Escherichia coli ATCC 25922 recA deletion versus wild type under ciprofloxacin

RecA binds single-stranded DNA at damage sites and stimulates self-cleavage of the LexA repressor, switching on the SOS DNA-repair genes. Here recA was replaced by a kanamycin-resistance cassette in the reference strain ATCC 25922. Mutant and wild type were both exposed for 1 hour in LB broth to ciprofloxacin, a DNA-damaging fluoroquinolone, at the wild-type minimal inhibitory concentration. Removing RecA is being explored as a way to sensitise bacteria to quinolones.

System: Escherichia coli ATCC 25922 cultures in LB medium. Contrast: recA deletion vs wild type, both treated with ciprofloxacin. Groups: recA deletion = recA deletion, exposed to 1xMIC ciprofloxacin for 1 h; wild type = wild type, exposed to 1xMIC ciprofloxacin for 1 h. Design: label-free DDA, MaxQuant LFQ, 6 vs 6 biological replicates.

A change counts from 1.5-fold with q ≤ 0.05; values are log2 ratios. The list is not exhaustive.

Of 1593 proteins compared, 46 were higher and 111 lower in “recA deletion” than in “wild type”.

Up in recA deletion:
- speF (Ornithine decarboxylase SpeF) [A0A4S4NZ92] — +7.5
- FAZ83_12945 (Methyl-accepting chemotaxis protein) [A0A4S5ATW8] — +1.2
- FAZ83_01875 (Two-component system response regulator) [A0A4S4NWL3] — +1.1
- FAZ83_18325 (Flagellin) [A0A4S5AQK7] — +1.0
- queG (tRNA epoxyqueuosine(34) reductase QueG) [A0A4S5AMK6] — +1.0
- cheA (Chemotaxis protein CheA) [A0A4S5AZ85] — +1.0
- flgH (Flagellar basal body L-ring protein FlgH) [A0A4V3YU52] — +1.0
- fliL (Flagellar basal body-associated protein FliL) [A0A4S5AVB3] — +1.0
- lpxP (Kdo(2)-lipid IV(A) palmitoleoyltransferase) [A0A4S5B4E9] — +0.9
- hutX (Heme utilization cystosolic carrier protein HutX) [A0A4S4Z1X0] — +0.9
- cheW (Chemotaxis protein CheW) [A0A4S5B5Q4] — +0.9
- sucD (Succinate--CoA ligase subunit alpha) [A0A4S5AXI4] — +0.9
- FAZ83_18900 (Flagellar brake protein) [A0A4S4PCM3] — +0.9
- FAZ83_14930 (Flagellar hook protein FlgE) [A0A4S5AT94] — +0.9
- sucC (ADP-forming succinate--CoA ligase subunit beta) [A0A4S4NM48] — +0.9
- sdhB (Succinate dehydrogenase iron-sulfur subunit) [A0A4S5AQY0] — +0.9
- cheZ (Protein phosphatase CheZ) [A0A4S5AZ77] — +0.9
- FAZ83_07280 (Carbamoyl-phosphate synthase small subunit) [A0A4S5B3W9] — +0.9
- FAZ83_11480 (Hemin ABC transporter substrate-binding protein) [A0A4S4PPR7] — +0.8
- odhB (2-oxoglutarate dehydrogenase complex dihydrolipoyllysine-residue succinyltransferase) [A0A4S5AZ92] — +0.8
- fliS (Flagellar export chaperone FliS) [A0A4V3YTY2] — +0.8
- fldA (Flavodoxin FldA) [A0A4S5ASJ8] — +0.7
- sufC (Fe-S cluster assembly ATPase SufC) [A0A4S5B2Z2] — +0.7
- carB (Carbamoyl-phosphate synthase large subunit) [A0A4S4PS12] — +0.7
- FAZ83_08465 (Sigma factor-binding protein Crl) [A0A4S4PS35] — +0.7
- chuS (Hematinate-forming heme oxygenase ChuS) [A0A4S5AUL5] — +0.7
- dps (DNA starvation/stationary phase protection protein Dps) [A0A4S5AL49] — +0.7
- tar (Methyl-accepting chemotaxis protein II) [A0A4S5AZJ9] — +0.7
- rplM (50S ribosomal protein L13) [A0A4V3YUR9] — +0.7
- FAZ83_22180 (RnfH family protein) [A0A4S5ASQ8] — +0.7
- FAZ83_15230 (GrxA family glutaredoxin) [A0A4S5AT02] — +0.7
- FAZ83_11485 (Heme anaerobic degradation radical SAM methyltransferase ChuW/HutW) [A0A4S5AUG9] — +0.7
- sucA (2-oxoglutarate dehydrogenase E1 component) [A0A4S5AUI5] — +0.7
- nrdA (Ribonucleoside-diphosphate reductase subunit alpha) [A0A4V3YUY2] — +0.6
- FAZ83_14420 (Thioesterase family protein) [A0A4S5AZH6] — +0.6
- sdhA (Succinate dehydrogenase flavoprotein subunit) [A0A4S5AVQ7] — +0.6
- asnA (Aspartate--ammonia ligase) [A0A4S5ATP7] — +0.6
- FAZ83_19100 (IucA/IucC family siderophore biosynthesis protein) [A0A4S5AWK0] — +0.6
- ibpA (Heat shock chaperone IbpA) [A0A4S5B217] — +0.6
- cheB (Protein-glutamate methylesterase/protein-glutamine glutaminase) [A0A4V3YUS9] — +0.6
- ompX (Outer membrane protein OmpX) [A0A4S5ALY6] — +0.6
- fliG (Flagellar motor switch protein FliG) [A0A4S5AX44] — +0.6
- FAZ83_20160 (DUF2498 family protein) [A0A4S5APG3] — +0.6
- FAZ83_11470 (TonB-dependent hemoglobin/transferrin/lactoferrin family receptor) [A0A4S5AXX6] — +0.6
- sitA (Iron/manganese ABC transporter substrate-binding protein SitA) [A0A4S5AQS4] — +0.6
- FAZ83_09730 (Transcriptional regulator) [A0A4S5AW12] — +0.6

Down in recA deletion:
- yebG (DNA damage-inducible protein YebG) [A0A4S5AZA1] — -4.4
- dinI (DNA damage-inducible protein I) [A0A4S5ASV9] — -3.9
- FAZ83_01465 (Pseudouridine-5-phosphate glycosidase) [A0A4S5B497] — -3.3
- ompW (Outer membrane protein OmpW) [A0A4V3YTR0] — -3.1
- ag43 (Autotransporter adhesin Ag43) [A0A4S5AY13] — -2.6
- argF (Ornithine carbamoyltransferase) [A0A4S4PP36] — -2.6
- FAZ83_00105 (YfdX family protein) [A0A4S5B8J0] — -2.5
- malK (Maltose/maltodextrin ABC transporter ATP-binding protein MalK) [A0A4S5AZ38] — -2.3
- malE (Maltose/maltodextrin ABC transporter substrate-binding protein MalE) [A0A4S5AVS5] — -2.0
- gltB (Glutamate synthase large subunit) [A0A4S5AZ37] — -2.0
- grcA (Autonomous glycyl radical cofactor GrcA) [A0A4S5B5C0] — -1.9
- priS (Hydroxylamine reductase) [A0A4S5AX10] — -1.9
- tnaA (Tryptophanase) [A0A4S5B240] — -1.9
- uvrA (Excinuclease ABC subunit UvrA) [A0A4S4NR37] — -1.9
- dmsA (Dimethylsulfoxide reductase subunit A) [A0A4S5B2U3] — -1.8
- FAZ83_02940 (Aldehyde ferredoxin oxidoreductase) [A0A4S5AZQ1] — -1.8
- FAZ83_00115 (Oxalyl-CoA decarboxylase) [A0A4S5B6P2] — -1.8
- hybO (Hydrogenase 2 small subunit) [A0A4S5B6Q6] — -1.7
- FAZ83_00110 (Formyl-CoA--oxalate CoA-transferase) [A0A4S5B083] — -1.6
- FAZ83_02510 (Sulfurtransferase) [A0A4S5B3P1] — -1.6
- ytfE (Iron-sulfur cluster repair protein YtfE) [A0A4S5AS55] — -1.5
- feoA (Ferrous iron transporter A) [A0A4S4PNI0] — -1.5
- FAZ83_09830 (Succinate dehydrogenase/fumarate reductase iron-sulfur subunit) [A0A4S5AW23] — -1.4
- gcvT (Glycine cleavage system aminomethyltransferase GcvT) [A0A4S5AY81] — -1.3
- gcvP (Aminomethyl-transferring glycine dehydrogenase) [A0A4S5AXX8] — -1.3
- FAZ83_09655 (Class I fumarate hydratase) [A0A4S5B4B4] — -1.2
- pdxY (Pyridoxal kinase PdxY) [A0A4S5B4A1] — -1.2
- FAZ83_01445 (Fused PTS fructose transporter subunit IIA/HPr protein) [A0A4S4PU98] — -1.2
- FAZ83_13660 (Cold shock protein YdfK) [A0A4S5AXT8] — -1.2
- hybC (Hydrogenase 2 large subunit) [A0A4S5B2N1] — -1.2
- malP (Maltodextrin phosphorylase) [A0A4S5AYF1] — -1.2
- tdcG (L-serine ammonia-lyase) [A0A4S5AYP6] — -1.2
- tdcE (2-ketobutyrate formate-lyase/pyruvate formate-lyase) [A0A4S5AZ17] — -1.2
- FAZ83_09705 (Lysine decarboxylase CadA) [A0A4S5B4C6] — -1.1
- FAZ83_02195 (PTS mannose transporter subunit IID) [A0A4S5B3J2] — -1.1
- hdeB (Acid-activated periplasmic chaperone HdeB) [A0A4V3YUB5] — -1.1
- uspD (Universal stress protein UspD) [A0A4S5AQC0] — -1.1
- tdcC (Threonine/serine transporter TdcC) [A0A4S5B3M7] — -1.1
- glpQ (Glycerophosphodiester phosphodiesterase) [A0A4S4PV19] — -1.1
- hisG (ATP phosphoribosyltransferase) [A0A4S5AZG2] — -1.1
- rimJ (30S ribosomal protein S5 alanine N-acetyltransferase) [A0A4S5AT87] — -1.1
- ansB (L-asparaginase 2) [A0A4S5B1B5] — -1.0
- lamB (Maltoporin LamB) [A0A4S4PQ56] — -1.0
- feoB (Fe(2+) transporter permease subunit FeoB) [A0A4S5AZI0] — -1.0
- malQ (4-alpha-glucanotransferase) [A0A4S5B3G2] — -1.0
- uspF (Universal stress protein UspF) [A0A4S5AVK7] — -1.0
- wrbA (NAD(P)H:quinone oxidoreductase) [A0A4S4P1N1] — -1.0
- ruvB (Holliday junction branch migration DNA helicase RuvB) [A0A4V3YUS3] — -1.0
- FAZ83_24275 (PTS mannitol transporter subunit IICBA) [A0A4S4PS75] — -1.0
- adhE (Bifunctional acetaldehyde-CoA/alcohol dehydrogenase) [A0A4S5ANN7] — -1.0
- ydfZ (Putative selenium delivery protein YdfZ) [A0A4S5AT28] — -1.0
- frdA (Fumarate reductase (Quinol) flavoprotein subunit) [A0A4S5B0Y0] — -0.9
- malM (Maltose operon protein MalM) [A0A4S5AVR5] — -0.9
- cysN (Sulfate adenylyltransferase subunit CysN) [A0A4S5ASH3] — -0.9
- hisF (Imidazole glycerol phosphate synthase subunit HisF) [A0A4S5ARG6] — -0.9
- pepT (Peptidase T) [A0A4S4P4K6] — -0.9
- pflB (Formate C-acetyltransferase) [A0A4S5AUS2] — -0.9
- hisA (1-(5-phosphoribosyl)-5-[(5-phosphoribosylamino)methylideneamino]imidazole-4-carboxamide isomerase) [A0A4S5AW88] — -0.9
- FAZ83_00600 (DUF406 family protein) [A0A4S5B0G3] — -0.9
- hisD (Histidinol dehydrogenase) [A0A4S5AUQ1] — -0.9
- FAZ83_15760 (Sulfate adenylyltransferase subunit 2) [A0A4S5AX86] — -0.9
- FAZ83_10915 (Glycerol-3-phosphate dehydrogenase) [A0A4S4PPW0] — -0.9
- hisJ (Histidine ABC transporter substrate-binding protein HisJ) [A0A4S5B0M6] — -0.9
- FAZ83_09460 (Formate dehydrogenase subunit alpha) [A0A4S5AW66] — -0.9
- pepE (Dipeptidase PepE) [A0A4S4PPJ2] — -0.9
- FAZ83_03930 (YgiQ family radical SAM protein) [A0A4S4P6E1] — -0.9
- bioD (ATP-dependent dethiobiotin synthetase BioD) [A0A4S5B432] — -0.9
- hisH (Imidazole glycerol phosphate synthase subunit HisH) [A0A4S4NX24] — -0.8
- uvrD (DNA helicase II) [A0A4S5AXZ8] — -0.8
- hisC (Histidinol-phosphate transaminase) [A0A4S5AR49] — -0.8
- mtlD (Mannitol-1-phosphate 5-dehydrogenase) [A0A4S4PQ01] — -0.8
- manX (PTS mannose transporter subunit IIAB) [A0A4S5B2M9] — -0.8
- FAZ83_15075 (DUF535 domain-containing protein) [A0A4S5ASX5] — -0.8
- tdcB (Bifunctional threonine ammonia-lyase/L-serine ammonia-lyase TdcB) [A0A4V3YUQ3] — -0.8
- aspA (Aspartate ammonia-lyase) [A0A4S5AW10] — -0.8
- bcsG (Cellulose biosynthesis protein BcsG) [A0A4S5AZH5] — -0.7
- FAZ83_14885 (DUF480 domain-containing protein) [A0A4S5AT05] — -0.7
- zur (Zinc uptake transcriptional repressor Zur) [A0A4S5B443] — -0.7
- rbsK (Ribokinase) [A0A4V3YSY8] — -0.7
- qorB (NAD(P)H:quinone oxidoreductase) [A0A4S4PNM8] — -0.7
- ravA [A0A4S4PLM6] — -0.7
- lexA (Repressor LexA) [A0A4S4NTH3] — -0.7
- oppF (Murein tripeptide/oligopeptide ABC transporter ATP binding protein OppF) [A0A4S5ATF8] — -0.7
- yojI (Microcin J25 efflux ABC transporter YojI) [A0A4V3YV10] — -0.7
- glpA (Anaerobic glycerol-3-phosphate dehydrogenase subunit A) [A0A4S5B0N6] — -0.7
- treB (PTS trehalose transporter subunit IIBC) [A0A4S5AS80] — -0.7
- uvrB (Excinuclease ABC subunit B) [A0A4S5AP50] — -0.7
- fruA (PTS fructose transporter subunit IIBC) [A0A4S5B544] — -0.7
- fepE (LPS O-antigen length regulator) [A0A4S4PQC0] — -0.7
- fruK (1-phosphofructokinase) [A0A4V3YUY1] — -0.7
- hypB (Hydrogenase nickel incorporation protein HypB) [A0A4V3YU31] — -0.7
- dgcP (Diguanylate cyclase DgcP) [A0A4S5AZG4] — -0.6
- FAZ83_09390 (Na+/H+ antiporter) [A0A4S5AZ70] — -0.6
- glgC (Glucose-1-phosphate adenylyltransferase) [A0A4V3YUC3] — -0.6
- FAZ83_23000 (Sulfate ABC transporter substrate-binding protein) [A0A4S5AL43] — -0.6
- hisB (Bifunctional histidinol-phosphatase/imidazoleglycerol-phosphate dehydratase HisB) [A0A4S5AVW6] — -0.6
- ybiB (DNA-binding protein YbiB) [A0A4S5AQ78] — -0.6
- fhuA (Ferrichrome porin FhuA) [A0A4S4PUP8] — -0.6
- FAZ83_15120 (NAD(P)-dependent oxidoreductase) [A0A4S5AZ16] — -0.6
- pspE (Thiosulfate sulfurtransferase PspE) [A0A4S5AP47] — -0.6
- pyrB (Aspartate carbamoyltransferase) [A0A4S5AVF1] — -0.6

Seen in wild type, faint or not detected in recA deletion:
- FAZ83_03385 (Dimethyl sulfoxide reductase subunit A) [A0A4S5B8E4] — 6/6 replicates
- rmuC (DNA recombination protein RmuC) [A0A4V3YU60] — 6/6 replicates
- hybA (Hydrogenase 2 operon protein HybA) [A0A4S5B1P1] — 6/6 replicates
- recN (DNA repair protein RecN) [A0A4S5AUM2] — 6/6 replicates
- dinD (DNA damage-inducible protein D) [A0A4S5AQ31] — 5/6 replicates
- dnaQ (DNA polymerase III subunit epsilon) [A0A4S5AMQ2] — 5/6 replicates
- FAZ83_11355 (HlyD family secretion protein) [A0A4S5AYY1] — 5/6 replicates
- FAZ83_03390 (Dimethyl sulfoxide reductase subunit A) [A0A4S5B6F3] — 5/6 replicates
- FAZ83_02250 (ATP-dependent DNA helicase) [A0A4S5B3J8] — 5/6 replicates
- FAZ83_04885 (Glutamate synthase small subunit) [A0A4S5AZA6] — 6/6 replicates

Several LexA-controlled SOS genes fall in the mutant: YebG and DinI are strongly reduced, and RecN and DinD are not detected. Ornithine decarboxylase SpeF rises about 180-fold, and several flagellar and chemotaxis proteins rise about twofold. The mutant is a single engineered strain compared with its parent, so some changes may reflect that strain rather than the loss of RecA.